# sem-5 Sex muscle abnormal protein 5 in Caenorhabditis elegans

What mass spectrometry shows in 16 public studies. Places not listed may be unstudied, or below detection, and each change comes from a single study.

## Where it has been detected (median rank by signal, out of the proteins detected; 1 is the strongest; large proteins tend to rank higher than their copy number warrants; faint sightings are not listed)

whole organism [#1800 of 5100 (3 studies, 1500 to 2000)]
young adult [#2500 of 5200 (2 studies)]
gravid adult [#2100 of 3400 (1 study)]
dauer larva [#2000 of 3100 (1 study)]
L4 larva [#3100 of 6000 (1 study)]
whole body [#3000 of 5100 (5 studies, 2600 to 3600)]
whole animal [#2900 of 4700 (4 studies, 1500 to 3400)]

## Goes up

day 15 vs day 1 of adulthood, wild type, in whole adult C. elegans worms: 3× (n=4)